## Deacetylase sirtuin-type domain-containing protein (SIRT1), Gallus gallus

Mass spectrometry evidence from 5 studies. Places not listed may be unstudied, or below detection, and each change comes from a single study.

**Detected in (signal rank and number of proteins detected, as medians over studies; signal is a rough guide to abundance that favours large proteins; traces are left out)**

- midbrain — rank 1900 of 5800 (1 study)
- bursa of Fabricius (Gallus gallus with Reticuloendotheliosis virus) — rank 3400 of 5600 (1 study)
- chondrogenic micromass culture — rank 3700 of 5900 (1 study)
- DT40 cells — rank 3800 of 6100 (1 study)

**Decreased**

- day 15 vs day 1 of chondrogenic culture — chondrogenic micromass cultures from chicken embryonic limb bud chondroprogenitor cells — quantified only in Day 1 (n=3)
- day 6 vs day 1 of chondrogenic culture — chondrogenic micromass cultures from chicken embryonic limb bud chondroprogenitor cells — 4.2× (n=3)

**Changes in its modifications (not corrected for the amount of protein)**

- S34 phosphorylation (Q68BG0): cold storage at 16 °C for 1 day vs fresh — chicken embryos (blastoderm) — 1.4× lower (n=3)
- S34 phosphorylation (Q68BG0): diapause (cold storage at 16 °C for about a week) vs fresh — chicken embryos (blastoderm) — 1.6× lower (n=3)
- S34 phosphorylation (Q68BG0): 4 h incubation at 37.8 °C vs diapause — chicken embryos (blastoderm) — 1.6× higher (n=3)